Title: Total proteome of mature stage V Plasmodium falciparum NF54 gametocytes (rows 1–376 of 2260)

Gametocytes are the sexual forms of the malaria parasite. They develop inside human red blood cells and, once mature at stage V, wait in a largely dormant state until a mosquito takes them up in a blood meal. Pellets of cultured mature gametocytes of the NF54 strain were lysed in a mild detergent buffer, and the soluble fraction was digested and analysed. This gives the steady-state content of the parasite, as opposed to only the newly made proteins.

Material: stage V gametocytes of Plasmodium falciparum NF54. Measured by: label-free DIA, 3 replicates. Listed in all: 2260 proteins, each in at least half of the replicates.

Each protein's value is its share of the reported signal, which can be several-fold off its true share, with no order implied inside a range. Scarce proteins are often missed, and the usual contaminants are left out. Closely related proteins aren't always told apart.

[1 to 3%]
- 14-3-3 protein I (14-3-3I)
- Enolase (ENO)
- Fructose-bisphosphate aldolase (FBPA)
- Ornithine aminotransferase (OAT)
- Tubulin beta chain (PF10_0084)
- Heat shock protein 70 (PF3D7_0917900)
- Male development gene 1 (PF3D7_1216500)
- Gamete antigen 27/25 (PF3D7_1302100)
- L-lactate dehydrogenase (PF3D7_1324900)
- L-lactate dehydrogenase (PF3D7_1325200)
- Elongation factor 1-alpha (PF3D7_1357000)
- Glyceraldehyde-3-phosphate dehydrogenase (PF3D7_1462800)

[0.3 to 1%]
- Actin-1 (ACT1)
- DNA/RNA-binding protein ALBA1 (ALBA1)
- Aquaglyceroporin (AQP)
- Calmodulin (CAM)
- Calcium-dependent protein kinase 4 (CDPK4)
- Aminopeptidase N (M1AAP)
- Proliferating cell nuclear antigen 1 (PCNA1)
- Pyridoxal 5'-phosphate synthase subunit Pdx1 (pdx1)
- Acidic leucine-rich nuclear phosphoprotein 32-related protein (PF14_0257)
- Chromatin assembly factor 1 protein WD40 domain, putative (PF3D7_0110700)
- Peptidyl-prolyl cis-trans isomerase (PF3D7_0322000)
- Vacuolar proton pump subunit B (PF3D7_0406100)
- Tubulin alpha chain (PF3D7_0422300)
- L-lactate dehydrogenase (PF3D7_0618500)
- Cell division cycle protein 48 homologue, putative (PF3D7_0619400)
- Pyruvate kinase (PF3D7_0626800)
- Protein DJ-1 (PF3D7_0627500)
- Heat shock protein 90 (PF3D7_0708400)
- Heat shock protein 110 (PF3D7_0708800)
- Heat shock protein 70 (PF3D7_0818900)
- Protein disulfide-isomerase (PF3D7_0827900)
- Nucleosome assembly protein (PF3D7_0919000)
- Deoxyribose-phosphate aldolase (PF3D7_1021600)
- ADP/ATP translocase (PF3D7_1037300)
- Histone H4 (PF3D7_1105000)
- GTP-binding nuclear protein (PF3D7_1117700)
- Phosphoglycerate mutase (PF3D7_1120100)
- Parasitophorous vacuolar protein 1 (PF3D7_1129100)
- Nucleosome assembly protein (PF3D7_1203700)
- Tetratricopeptide repeat protein, putative (PF3D7_1205600)
- Polyubiquitin (PF3D7_1211800)
- Endoplasmin, putative (PF3D7_1222300)
- Macrophage migration inhibitory factor (PF3D7_1229400)
- DUF4149 domain-containing protein (PF3D7_1237700)
- Osmiophilic body protein G377 (PF3D7_1250100)
- T-complex protein 1 subunit delta (PF3D7_1357800)
- Nucleoside diphosphate kinase (PF3D7_1366500)
- Glucose-6-phosphate isomerase (PF3D7_1436000)
- Ribonucleoside-diphosphate reductase (PF3D7_1437200)
- Thioredoxin peroxidase 1 (PF3D7_1438900)
- Gamete egress and sporozoite traversal protein, putative (PF3D7_1449000)
- RNA helicase (PF3D7_1468700)
- Gametocyte surface protein P45/48 (PF45/48)
- Parasitophorous vacuole membrane protein S16 (Pfs16)
- Gametocyte surface protein P230 (PFS230)
- Phosphoglycerate kinase (PGK)
- Plasmepsin IV (PMIV)
- Serine hydroxymethyltransferase (SHMT)
- Triosephosphate isomerase (TPI)
- Thioredoxin 1 (TRX1)
- V-type proton ATPase catalytic subunit A (vapA)

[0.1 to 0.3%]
- Actin-2 (ACT2)
- Adenosine deaminase (ADA)
- Adenylate kinase 1 (AK1)
- DNA/RNA-binding protein ALBA4 (ALBA4)
- Aminopeptidase P (APP)
- ADP-ribosylation factor 1 (ARF1)
- Endoplasmic reticulum-resident calcium binding protein (ERC)
- Falcilysin (FLN)
- Glideosome-associated protein 45 (GAP45)
- Glideosome-associated protein 50 (GAP50)
- Glycophorin-binding protein 130 (GBP130)
- GMP synthase [glutamine-hydrolyzing] (GMPS)
- Hsp70-Hsp90 organising protein (HOP)
- Hexose transporter 1 (HT1)
- Inositol-3-phosphate synthase 1 (INO1)
- Leucine aminopeptidase (LAP)
- Proliferating cell nuclear antigen 2 (PCNA2)
- Calcium-transporting ATPase (PF3D7_0106300)
- LCCL domain-containing protein (PF3D7_0109100)
- Tubulin-specific chaperone A (PF3D7_0109400)
- Microtubule-associated protein Jupiter (PF3D7_0203400)
- T-complex protein 1 subunit theta (PF3D7_0214000)
- Replication factor C subunit 2, putative (PF3D7_0218000)
- Dihydrolipoamide acetyltransferase component of pyruvate dehydrogenase complex (PF3D7_0303700)
- Glycerol-3-phosphate dehydrogenase (PF3D7_0306400)
- CCT-beta (PF3D7_0306800)
- 60S ribosomal protein L7, putative (PF3D7_0307200)
- 40S ribosomal protein S15A, putative (PF3D7_0316800)
- T-complex protein 1 subunit epsilon (PF3D7_0320300)
- Cytosolic glyoxalase II (PF3D7_0406400)
- Ran-specific GTPase-activating protein 1, putative (PF3D7_0419600)
- 40S ribosomal protein S19 (PF3D7_0422400)
- 2-oxoisovalerate dehydrogenase subunit beta, mitochondrial, putative (PF3D7_0504600)
- Small ubiquitin-related modifier (PF3D7_0505800)
- 60S ribosomal protein L4 (PF3D7_0507100)
- DUF667 domain-containing protein (PF3D7_0508400)
- Secreted ookinete protein, putative (PF3D7_0513700)
- Glideosome-associated protein 40, putative (PF3D7_0515700)
- 40S ribosomal protein S11 (PF3D7_0516200)
- 60S ribosomal protein L12, putative (PF3D7_0517000)
- Proteasome subunit beta (PF3D7_0518300)
- 40S ribosomal protein S9, putative (PF3D7_0520000)
- Karyopherin beta (PF3D7_0524000)
- Peptidyl-prolyl cis-trans isomerase (PF3D7_0528700)
- Proteasome subunit alpha type-2, putative (PF3D7_0608500)
- T-complex protein 1 subunit zeta (PF3D7_0608700)
- Transketolase (PF3D7_0610800)
- Phosphotransferase (PF3D7_0624000)
- ATPase (PF3D7_0626700)
- Histone H2B (PF3D7_0714000)
- Secreted ookinete protein, putative (PF3D7_0721700)
- Obg-like ATPase 1 (PF3D7_0722400)
- Proteasome subunit alpha type (PF3D7_0727400)
- 1-cys peroxiredoxin (PF3D7_0802200)
- Proteasome subunit alpha type-6, putative (PF3D7_0807500)
- Histidine triad nucleotide-binding protein 1 (PF3D7_0817500)
- Receptor for activated c kinase (PF3D7_0826700)
- Early transcribed membrane protein 8 (PF3D7_0829600)
- Ras-related protein RAB7 (PF3D7_0903200)
- Tubulin alpha chain (PF3D7_0903700)
- Replication protein A1, small (PF3D7_0904800)
- Alkaline phosphatase, putative (PF3D7_0912400)
- Probable ATP-dependent 6-phosphofructokinase (PF3D7_0915400)
- Parasitophorous vacuolar protein 5, putative (PF3D7_0925900)
- V-type proton ATPase subunit E, putative (PF3D7_0934500)
- 26S protease regulatory subunit 4, putative (PF3D7_1008400)
- Inner membrane complex sub-compartment protein 1 (PF3D7_1011000)
- Proteasome subunit beta (PF3D7_1011400)
- Hypoxanthine phosphoribosyltransferase (PF3D7_1012400)
- Phosphoglucomutase, putative (PF3D7_1012500)
- Heat shock protein 60 (PF3D7_1015600)
- Ribonucleoside-diphosphate reductase small chain, putative (PF3D7_1015800)
- Methionine--tRNA ligase (PF3D7_1034900)
- 60S acidic ribosomal protein P1, putative (PF3D7_1103100)
- Ubiquitin domain-containing protein DSK2, putative (PF3D7_1113400)
- Peptidyl-prolyl cis-trans isomerase (PF3D7_1115600)
- 60S ribosomal protein L35, putative (PF3D7_1124900)
- 40S ribosomal protein S18, putative (PF3D7_1126200)
- Deoxyuridine 5'-triphosphate nucleotidohydrolase (PF3D7_1127100)
- Spermidine synthase (PF3D7_1129000)
- Major facilitator superfamily-related transporter, putative (PF3D7_1129900)
- 60S acidic ribosomal protein P0 (PF3D7_1130200)
- T-complex protein 1 subunit alpha (PF3D7_1132200)
- Nucleic acid binding protein, putative (PF3D7_1132300)
- V-type proton ATPase subunit F (PF3D7_1140100)
- Ras-related protein Rab-6 (PF3D7_1144900)
- Uncharacterized protein (PF3D7_1149100.1)
- Ubiquitin-conjugating enzyme E2 (PF3D7_1203900)
- Thioredoxin peroxidase 2 (PF3D7_1215000)
- 10 kDa chaperonin (PF3D7_1215300)
- Histone chaperone ASF1, putative (PF3D7_1224500)
- Ubiquitin-activating enzyme E1 (PF3D7_1225800)
- Haloacid dehalogenase-like hydrolase, putative (PF3D7_1226300)
- T-complex protein 1 subunit gamma (PF3D7_1229500)
- Hyaluronan/mRNA-binding protein domain-containing protein (PF3D7_1235100)
- ATP synthase subunit beta (PF3D7_1235700)
- Replication factor C subunit 4, putative (PF3D7_1241700)
- ADP-ribosylation factor GTPase-activating protein (PF3D7_1244600)
- DNA ligase (PF3D7_1304100)
- Small heat shock protein, putative (PF3D7_1304500)
- 26S protease regulatory subunit 7, putative (PF3D7_1311500)
- 2-oxoisovalerate dehydrogenase subunit alpha (PF3D7_1312600)
- Ras-related protein Rab-11A (PF3D7_1320600)
- V-type proton ATPase subunit G, putative (PF3D7_1323200)
- Isoleucine--tRNA ligase (PF3D7_1332900)
- Elongation factor 1-gamma, putative (PF3D7_1338300)
- 60S ribosomal protein L18a (PF3D7_1341200)
- 40S ribosomal protein S6 (PF3D7_1342000)
- Endoplasmic reticulum chaperone GRP170 (PF3D7_1344200)
- Glutamate--tRNA ligase (PF3D7_1349200)
- Lysine--tRNA ligase (PF3D7_1350100)
- Thioredoxin-related protein, putative (PF3D7_1352500)
- Proteasome subunit alpha type (PF3D7_1353900)
- YOP1-like protein, putative (PF3D7_1358700)
- Serine/threonine protein phosphatase CPPED1, putative (PF3D7_1403900)
- Ribonucleoside-diphosphate reductase small chain, putative (PF3D7_1405600)
- LCCL/lectin adhesive-like protein 1 (PF3D7_1407000)
- Nuclear transport factor 2, putative (PF3D7_1412300)
- Glutamate dehydrogenase (PF3D7_1416500)
- Prefoldin subunit 2, putative (PF3D7_1416900)
- DNA replication licensing factor MCM2 (PF3D7_1417800)
- 40S ribosomal protein S25 (PF3D7_1421200)
- Nascent polypeptide-associated complex subunit beta (PF3D7_1426100)
- ABC transporter G family member 2 (PF3D7_1426500)
- Proliferation-associated protein 2g4, putative (PF3D7_1428300)
- Vesicle-associated membrane protein, putative (PF3D7_1439800)
- 60S ribosomal protein L1, putative (PF3D7_1441200)
- 40S ribosomal protein S5 (PF3D7_1447000)
- Elongation factor 2 (PF3D7_1451100)
- LCCL domain-containing protein (PF3D7_1451600)
- 6-phosphogluconate dehydrogenase, decarboxylating (PF3D7_1454700)
- LCCL domain-containing protein (PF3D7_1455800)
- MA3 domain-containing protein, putative (PF3D7_1457300)
- 40S ribosomal protein S28e, putative (PF3D7_1461300)
- Cytochrome c1, putative (PF3D7_1462700)
- 40S ribosomal protein S3 (PF3D7_1465900)
- Proteasome subunit beta (PF3D7_1470900)
- Proteasome subunit alpha type-1, putative (PF3D7_1474800)
- Trailer hitch homolog, putative (PF3D7_1474900)
- LCCL domain-containing protein (PF3D7_1475500)
- Cofilin/actin-depolymerizing factor homolog 1 (PFE0165w)
- Plasmepsin I (PMI)
- Plasmepsin III (PMIII)
- Purine nucleoside phosphorylase (PNP)
- Ras-related protein Rab-5B (RAB5b)
- Small ribosomal subunit protein eS12 (RPS12)
- Small ribosomal subunit protein uS2 (RPS2)
- Small ribosomal subunit protein eS1 (RPS3A)
- Superoxide dismutase [Fe] (SODB)
- Translationally-controlled tumor protein homolog (TCTP)

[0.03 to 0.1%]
- Adenylosuccinate synthetase (Adss)
- Endonuclease ALBA3 (ALBA3)
- Calcium-dependent protein kinase 1 (CDPK1)
- Casein kinase I (CK1)
- Flap endonuclease 1 (FEN1)
- Peptidyl-prolyl cis-trans isomerase FKBP35 (FKBP35)
- Bifunctional glucose-6-phosphate 1-dehydrogenase/6-phosphogluconolactonase (GluPho)
- Falstatin (ICP)
- IMP-specific 5'-nucleotidase 1 (ISN1)
- Aspartyl aminopeptidase (M18AAP)
- T-complex protein 1 subunit eta (MAL3P3.6)
- Cofilin/actin-depolymerizing factor homolog 2 (PF13_0326)
- DNA primase small subunit (PF14_0366)
- Aspartate--tRNA ligase (PF3D7_0102900)
- V-type proton ATPase subunit C (PF3D7_0106100)
- Ras-related protein Rab-5C (PF3D7_0106800)
- Proteasome subunit beta (PF3D7_0108000)
- UMP-CMP kinase, putative (PF3D7_0111500)
- 26S proteasome regulatory subunit RPN1, putative (PF3D7_0205900)
- ATP-dependent RNA helicase UAP56 (PF3D7_0209800)
- Protein FAM136A (PF3D7_0213700)
- ATP synthase subunit alpha (PF3D7_0217100)
- Phosphatidylethanolamine-binding protein, putative (PF3D7_0303900)
- Ubiquitin-conjugating enzyme E2, putative (PF3D7_0305700)
- Glutaredoxin (PF3D7_0306300)
- DNA polymerase delta small subunit, putative (PF3D7_0308000)
- Activator of Hsp90 ATPase, putative (PF3D7_0308500)
- Uncharacterized protein (PF3D7_0309100)
- Asparagine synthetase [glutamine-hydrolyzing], putative (PF3D7_0309500)
- Proteasome subunit alpha type-3, putative (PF3D7_0317000)
- Elongation factor 1-delta, putative (PF3D7_0319600)
- ATP-dependent RNA helicase DDX6 (PF3D7_0320800)
- Hsp70 nucleotide exchange factor FES1 (PF3D7_0410600)
- Ribosomal protein L15 (PF3D7_0415900)
- Bifunctional dihydrofolate reductase-thymidylate synthase (PF3D7_0417200)
- Memo-like protein (PF3D7_0417500.1)
- Ras-related protein Rab-1B (PF3D7_0512600)
- Uncharacterized protein (PF3D7_0513000)
- Ras-related protein Rab-1A (PF3D7_0513800)
- Multidrug resistance protein 1 (PF3D7_0523000)
- Mitochondrial-processing peptidase subunit alpha, putative (PF3D7_0523100)
- Long-chain-fatty-acid--CoA ligase (PF3D7_0525100)
- DNA replication licensing factor MCM3 (PF3D7_0527000)
- Ubiquitin-conjugating enzyme E2 N, putative (PF3D7_0527100)
- Hsc70-interacting protein (PF3D7_0527500)
- Eukaryotic translation initiation factor 3 subunit E (PF3D7_0528200)
- Uncharacterized protein (PF3D7_0530000)
- Malate:quinone oxidoreductase (PF3D7_0616800)
- 60S ribosomal protein L27a, putative (PF3D7_0618300)
- Uncharacterized protein (PF3D7_0621100)
- DnaJ protein, putative (PF3D7_0629200)
- DNA helicase (PF3D7_0705400)
- Serine--tRNA ligase (PF3D7_0717700)
- 40S ribosomal protein S10, putative (PF3D7_0719700)
- Apoptosis-inducing factor, putative (PF3D7_0720400)
- 40S ribosomal protein S5, putative (PF3D7_0721600)
- Proteasome subunit beta (PF3D7_0803800)
- V-type proton ATPase subunit a, putative (PF3D7_0806800)
- Ras-related protein Rab-18 (PF3D7_0807300)
- Tyrosine--tRNA ligase (PF3D7_0807900)
- ATP-dependent RNA helicase DBP1, putative (PF3D7_0810600)
- Importin subunit alpha (PF3D7_0812400)
- 40S ribosomal protein S16, putative (PF3D7_0813900)
- 60S ribosomal protein L22, putative (PF3D7_0821700)
- Protein transport protein Sec61 subunit beta (PF3D7_0821800)
- Dynein light chain 1 (PF3D7_0822500)
- Prohibitin (PF3D7_0829200)
- 60S ribosomal protein L32 (PF3D7_0903900)
- Signal peptidase complex subunit 3, putative (PF3D7_0904400)
- Exportin-7, putative (PF3D7_0910100)
- Elongation factor 1-beta (PF3D7_0913200)
- Glutamate--cysteine ligase (PF3D7_0918900)
- DnaJ protein, putative (PF3D7_0919100)
- Protein disulfide isomerase (PF3D7_0919400)
- Glutamine synthetase, putative (PF3D7_0922600)
- Uncharacterized protein (PF3D7_0927100)
- cAMP-dependent protein kinase catalytic subunit (PF3D7_0934800)
- Uncharacterized protein (PF3D7_1002900)
- 60S ribosomal protein L13, putative (PF3D7_1004000)
- Single-strand telomeric DNA-binding protein GBP2, putative (PF3D7_1006800)
- Cysteine--tRNA ligase (PF3D7_1015200.1)
- DNA polymerase (PF3D7_1017000)
- Dynein light chain roadblock (PF3D7_1020100)
- Citrate synthase (PF3D7_1022500)
- Exported protein 3 (PF3D7_1024800)
- Merozoite TRAP-like protein (PF3D7_1028700)
- Protein phosphatase 1 regulatory subunit 7 (PF3D7_1032800)
- Histone H2B (PF3D7_1105100)
- 40S ribosomal protein S4 (PF3D7_1105400)
- Uncharacterized protein (PF3D7_1105800)
- Casein kinase 2, alpha subunit (PF3D7_1108400)
- 60S ribosomal protein L36 (PF3D7_1109900)
- Replication factor C subunit 5, putative (PF3D7_1111100)
- Acylphosphatase (PF3D7_1111500)
- Uncharacterized protein (PF3D7_1117300)
- Uncharacterized protein (PF3D7_1118000)
- Threonine--tRNA ligase (PF3D7_1126000)
- CRAL/TRIO domain-containing protein, putative (PF3D7_1127600)
- Prefoldin subunit 5, putative (PF3D7_1128100)
- ATP-dependent 6-phosphofructokinase (PF3D7_1128300)
- 60S ribosomal protein L38 (PF3D7_1130100)
- Armadillo repeat protein PF16, putative (PF3D7_1130800)
- Heat shock protein 70 (PF3D7_1134000)
- Protein phosphatase PPM2 (PF3D7_1138500)
- Alpha/beta hydrolase, putative (PF3D7_1143000)
- Mitochondrial phosphate carrier protein (PF3D7_1202200)
- Heat shock protein DNAJ homologue Pfj4 (PF3D7_1211400)
- DNA helicase (PF3D7_1211700)
- Arginine--tRNA ligase (PF3D7_1218600)
- Dihydrolipoyl dehydrogenase (PF3D7_1232200)
- Calcyclin-binding protein (PF3D7_1238100)
- Acyl-CoA synthetase (PF3D7_1238800)
- 40S ribosomal protein S17, putative (PF3D7_1242700)
- Rab GDP dissociation inhibitor (PF3D7_1242800)
- 40S ribosomal protein S7 (PF3D7_1302800)
- ATP synthase-associated protein, putative (PF3D7_1303000)
- DNA helicase (PF3D7_1317100)
- 60S ribosomal protein L6, putative (PF3D7_1323100)
- PITH domain-containing protein, putative (PF3D7_1330000.1)
- Glutamine--tRNA ligase (PF3D7_1331700)
- 20 kDa chaperonin (PF3D7_1333000)
- AMMECR1 domain-containing protein (PF3D7_1333400)
- 26S proteasome regulatory subunit RPN3, putative (PF3D7_1338100)
- 60S ribosomal protein L18-2, putative (PF3D7_1341300)
- V-type proton ATPase subunit D, putative (PF3D7_1341900)
- Aconitate hydratase (PF3D7_1342100)
- Isocitrate dehydrogenase (PF3D7_1345700)
- Nucleoside diphosphate hydrolase, putative (PF3D7_1349100)
- Proteasome subunit alpha type (PF3D7_1353800)
- DNA replication licensing factor MCM6 (PF3D7_1355100)
- Protein-serine/threonine phosphatase (PF3D7_1355500)
- E2 ubiquitin-conjugating enzyme (PF3D7_1356300)
- Pyrroline-5-carboxylate reductase, putative (PF3D7_1357900)
- 40S ribosomal protein S15 (PF3D7_1358800)
- SNARE associated Golgi protein, putative (PF3D7_1365700)
- Mitochondrial import inner membrane translocase subunit TIM9, putative (PF3D7_1368600)
- Cytochrome c, putative (PF3D7_1404100)
- 40S ribosomal protein S8 (PF3D7_1408600)
- Serine/threonine-protein phosphatase (PF3D7_1414400)
- Mannose-1-phosphate guanylyltransferase (PF3D7_1420900)
- 60S ribosomal protein L5, putative (PF3D7_1424100)
- 60S ribosomal protein L7a (PF3D7_1424400)
- PhIL1 interacting protein PIP2 (PF3D7_1431100)
- Voltage-dependent anion-selective channel protein, putative (PF3D7_1432100)
- HSP40, subfamily A (PF3D7_1437900)
- Cytochrome b-c1 complex subunit Rieske, putative (PF3D7_1439400)
- Leucine carboxyl methyltransferase 1 (PF3D7_1439700)
- FACT complex subunit SSRP1 (PF3D7_1441400)
- tRNA import protein tRIP (PF3D7_1442300)
- Calcineurin subunit B (PF3D7_1451700)
- 60S ribosomal protein L27 (PF3D7_1460700)
- Fam-a protein (PF3D7_1463500)
- V-type proton ATPase subunit (PF3D7_1464700)
- 26S proteasome regulatory subunit RPN2, putative (PF3D7_1466300)
- Adenosylhomocysteinase (PFE1050w)
- Profilin (Pfn)
- Female gametocyte surface protein P47 (PFS47)
- Plasmepsin II (PMII)
- Phosphoethanolamine N-methyltransferase (PMT)
- Proline--tRNA ligase (proRS)
- Thymidylate kinase (TMK)
- Thioredoxin reductase (TRXR)
- Ubiquitin carboxyl-terminal hydrolase UCHL3 (UCHL3)

Beta-tubulin tops the list, closely followed by glycolytic enzymes, including GAPDH, enolase, aldolase, several lactate dehydrogenase entries and phosphoglycerate kinase, alongside other tubulins, actin and heat shock chaperones. Sexual-stage proteins are prominent: Pfg27/25, male development gene 1, the osmiophilic body protein G377, the surface antigens P230 and P45/48, and Pfs16. The search was run against parasite proteins plus common contaminants only, so proteins of the host red cell are largely not represented.